**Putative small nuclear ribonucleoprotein G-like protein 15 (SNRPGP15) in Homo sapiens [A8MWD9]**

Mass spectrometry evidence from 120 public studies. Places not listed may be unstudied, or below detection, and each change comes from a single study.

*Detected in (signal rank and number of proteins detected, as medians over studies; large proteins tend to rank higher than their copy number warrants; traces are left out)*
- EBC-1 cells: #220 of 7100 (1 study)
- bone marrow plasma cells: #410 of 3900 (1 study)
- colon cancer cells: #530 of 6100 (1 study)
- breast tumor: #500 of 4600 (3 studies, 230 to 1500)
- iPSC-derived endothelial cells: #640 of 6700 (1 study)
- kidney organoids: #530 of 3500 (1 study)
- medulloblastoma: #790 of 7200 (1 study)
- differentiated neural progenitor cells: #780 of 5900 (1 study)
- HUVEC: #920 of 7700 (2 studies, 650 to 1200)
- lung microvascular endothelial cells: #750 of 4600 (1 study)
- RPMI 8226 cells: #440 of 1600 (1 study)
- head and neck squamous cell carcinoma tumor: #1100 of 9200 (1 study)
- MV4-11 cells: #970 of 6600 (2 studies, 630 to 1300)
- MCF10A cells: #960 of 6300 (3 studies, 380 to 1200)
- Hep3B2.1-7 cells: #1000 of 6600 (1 study)
- adrenal gland: #940 of 5600 (2 studies, 490 to 1400)
- B-ALL cells: #540 of 1800 (1 study)
- AGS cells: #970 of 5200 (2 studies, 950 to 990)
- DAOY cells: #1100 of 7000 (1 study)
- A549 cells: #1200 of 7100 (8 studies, middle half 530 to 2100)
- HT-29 cells: #1400 of 9100 (3 studies, 240 to 1500)
- iPSC-derived podocytes: #910 of 3400 (1 study)
- gingival fibroblasts (Homo sapiens with Human alphaherpesvirus 1): #1100 of 5200 (1 study)
- vertebral bone marrow: #450 of 760 (1 study)
- SeAx cells: #960 of 3500 (1 study)
- bile duct: #1200 of 4600 (1 study)
- retina: #830 of 2100 (1 study)
- HaCaT cells: #1600 of 7700 (2 studies, 1400 to 1800)
- T2 cells: #1300 of 4700 (1 study)
- temporal lobe: #1200 of 3800 (1 study)
- SNU-423 cells: #1500 of 6600 (1 study)
- Kasumi-1 cells: #1300 of 4500 (1 study)
- ACH-3P cells: #970 of 2600 (1 study)
- glioblastoma primary cells: #1100 of 3200 (1 study)
- giant cell tumor of bone cells: #1800 of 7000 (1 study)
- osteosarcoma cells: #1800 of 7100 (1 study)
- HaCaT cells (Homo sapiens with Human alphaherpesvirus 1): #1600 of 5800 (1 study)
- bone marrow mesenchymal stem cells: #1600 of 5500 (2 studies, 1000 to 2100)
- tumor interstitial fluid: #1000 of 2200 (1 study)
- pancreatic islets: #1600 of 4700 (1 study)
- meibomian gland carcinoma cells: #1400 of 3800 (1 study)
- OCI-AML2 cells: #1600 of 4400 (1 study)
- NB1 cells: #2200 of 8300 (2 studies, 810 to 3500)
- HepaRG cells: #1100 of 2200 (1 study)
- iPS cells: #1400 of 3400 (5 studies, 760 to 2100)
- kidney cortex: #2000 of 6200 (1 study)
- proximal tubular epithelial cells: #2100 of 6400 (1 study)
- A549-ACE2 cells: #2100 of 6300 (1 study)
- monocyte-derived macrophages: #1900 of 5100 (2 studies, 1900 to 2000)
- BE(2)-C cells: #2000 of 5400 (2 studies, 1700 to 2300)
- pancreatic neuroendocrine neoplasm: #2300 of 7000 (1 study)
- A549-ACE2 cells (Homo sapiens with Severe acute respiratory syndrome coronavirus 2): #2200 of 6300 (1 study)
- ventricular zone: #1400 of 2600 (1 study)
- LN-229 cells: #1500 of 2900 (1 study)
- HBLAK cells: #1400 of 2400 (1 study)
- renal proximal tubular epithelial cells: #2500 of 7500 (1 study)
- BT-549 cells: #2500 of 7500 (1 study)
- thyroid: #1300 of 2200 (1 study)
- LNCaP-abl cells: #1200 of 1900 (1 study)
- T-47D cells: #1700 of 3300 (2 studies, 1100 to 2200)
- renal proximal tubular epithelial cells (Homo sapiens with BK polyomavirus): #2500 of 7500 (1 study)
- esophagus: #2000 of 4700 (2 studies, 980 to 3000)
- synovial membrane: #2400 of 7000 (1 study)
- endometrium: #1800 of 4000 (1 study)
- urothelial tumoroids: #1800 of 3800 (1 study)
- HFFF2 cells (Homo sapiens with Human betaherpesvirus 5): #2500 of 6800 (1 study)
- urothelial cells (Homo sapiens with BK polyomavirus): #2600 of 7500 (1 study)
- OCI-AML3 cells: #2000 of 4300 (1 study)
- cartilage chondrocytes: #1700 of 3100 (1 study)
- sensorimotor cortex: #1700 of 3200 (1 study)
- middle temporal gyrus: #1800 of 3200 (1 study)
- hepatocyte spheroids: #1900 of 3700 (1 study)
- urothelial cells: #2800 of 7500 (1 study)
- BT-20 cells: #2900 of 8100 (1 study)
- urothelial tumor cells: #2000 of 3700 (1 study)
- osteoblasts: #2800 of 7100 (1 study)
- cortical organoids: #1900 of 3400 (1 study)
- ARPE-19 cells: #3000 of 8300 (1 study)
- HFFF2 cells: #2700 of 6700 (1 study)
- oral squamous cell carcinoma: #2300 of 4600 (1 study)
- SW1710 cells: #1700 of 2500 (1 study)
- lymphoblastoid cells: #1800 of 2700 (1 study)
- skin: #2100 of 3700 (1 study)
- urinary bladder: #2400 of 4600 (1 study)
- induced neurons: #3100 of 7800 (2 studies, 2200 to 4000)
- hepatocytes: #2300 of 4100 (1 study)
- skeletal muscle myotubes: #2000 of 3300 (1 study)
- glioblastoma stem cells: #2100 of 3400 (1 study)
- prefrontal cortex: #3400 of 8500 (1 study)
- coronary artery smooth muscle cells: #2200 of 3400 (1 study)
- parietal cortex: #2300 of 3700 (1 study)
- craniopharyngioma: #2300 of 3600 (1 study)
- K029A cells: #3200 of 6600 (1 study)
- right atrium: #2900 of 5200 (1 study)
- Hs 578T cells: #3000 of 5600 (2 studies, 2300 to 3700)
- tumor: #3200 of 6200 (1 study)
- mammary xenograft tumor (Homo sapiens with Mus musculus): #3700 of 8100 (1 study)
- cerebellum: #2600 of 3900 (1 study)
- Ishikawa cells: #3400 of 6800 (1 study)
- perirhinal cortex: #3000 of 4900 (1 study)
- SUM159PT cells: #3700 of 7200 (1 study)
- mesenchymal stem cells: #3700 of 6800 (1 study)
- hippocampus: #3300 of 5300 (1 study)
- placenta barrier model: #4100 of 7000 (1 study)
- midbrain organoids: #4100 of 6300 (1 study)
- cultured breast cell line: #4600 of 6900 (1 study)

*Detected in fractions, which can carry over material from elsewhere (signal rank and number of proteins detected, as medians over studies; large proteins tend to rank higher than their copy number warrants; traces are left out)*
- HEK293 cells, chromatin: #120 of 4500 (1 study)
- endothelial cells, extracellular vesicles: #240 of 1100 (1 study)
- OMM2.5 cells, extracellular vesicles: #300 of 1600 (1 study)
- endometrial tumor, extracellular vesicles: #240 of 900 (1 study)
- angular gyrus, sarkosyl-insoluble fraction: #830 of 4000 (1 study)

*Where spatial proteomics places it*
- nucleus: Flp-In 293 cells, iNeurons
- nucleus/chromatin: U2OS cells

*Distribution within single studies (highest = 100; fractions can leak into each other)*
- induced pluripotent stem cells 100, iPSC-derived endothelial cells 37, HUVEC 24
- fractions of HEK293T cells: SEC61b-positive ER membrane vesicles 100, microsomes 35, whole 25

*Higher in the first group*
- 25 µM mitragynine (24 h) vs DMSO vehicle — human HT-29 colorectal adenocarcinoma cells — 2.6-fold (n=5)
- Ngn2-induced neurons (18 days) vs hiPSCs — human hiPSC-derived Ngn2-induced neurons vs human hiPSCs — 4.7-fold (n=2)
- aneurysm tissue without thrombus vs control aorta — infrarenal abdominal aorta tissue from human adults — 4.8-fold (n=5)
- formalin-fixed paraffin-embedded vs fresh frozen preservation — WHO grade I meningioma tumour tissue from patients — 4.2-fold (n=8)
- periprosthetic joint infection vs non-infectious arthroplasty failure — sonicate fluid from arthroplasty components removed at revision surgery from people — 1.8-fold (n=24)

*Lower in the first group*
- iPSC-derived endothelial cells (day 21) vs undifferentiated iPSCs — human iPSC-derived endothelial cells vs human induced pluripotent stem cells — 2.6-fold (n=3)
- MYLIP knockdown vs non-targeting control — lysosomes isolated by Lyso-IP from human K562 CRISPRi cells (total lysosomal extract) — 1.5-fold (n=3)
- ATP6V1E1 knockdown vs non-targeting control — lysosomes isolated by Lyso-IP from human K562 CRISPRi cells (total lysosomal extract) — 1.6-fold (n=3)
- hepatocellular carcinoma vs intrahepatic cholangiocarcinoma on normal liver — fresh-frozen tumour tissue from patients with liver or bile duct cancers — 1.8-fold (n=6)
- co-culture with neural progenitor cells vs spheroids alone — human MCF-7 breast cancer cells FACS-sorted from 3D spheroids — 1.3-fold (n=4)
- 5 uM brequinar (7 days) vs DMSO — human PaTu-8902 pancreatic cancer cells — 1.4-fold (n=3)
- aging vs control — human WI-38 fibroblast cells — 2.1-fold

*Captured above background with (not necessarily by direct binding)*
- U1 snRNA SHIFTR vs control SHIFTR — proteins released from UV-crosslinked interphases of human A549 cells by SHIFTR — 3.3-fold (n=2)

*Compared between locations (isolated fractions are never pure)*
- microsomes vs cell lysate — human HEK293T cells expressing cleavable epitope-tagged SEC61b — 1.3-fold higher (n=3)
- HUVECs vs iPSCs — Homo sapiens — 3.5-fold lower (n=3)